Title: Uncharacterized protein (CAPG) in Cavia porcellus

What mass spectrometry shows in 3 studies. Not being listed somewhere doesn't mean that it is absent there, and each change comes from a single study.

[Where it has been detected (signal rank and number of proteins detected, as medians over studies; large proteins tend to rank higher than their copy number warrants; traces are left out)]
- choroid | #930 of 6700 (1 study)
- sclera | #1500 of 6100 (1 study)
- cochlea | #710 of 1300 (1 study)

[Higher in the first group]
- aortic constriction plus isoproterenol heart failure vs sham control [left ventricle free wall of guinea pig hearts]: 1.3-fold (n=4)

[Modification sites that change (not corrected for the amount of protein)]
- S338 phosphorylation (XP_013006977.1): aortic constriction plus isoproterenol heart failure vs sham control [left ventricle free wall of guinea pig hearts]: 1.4-fold lower (n=4)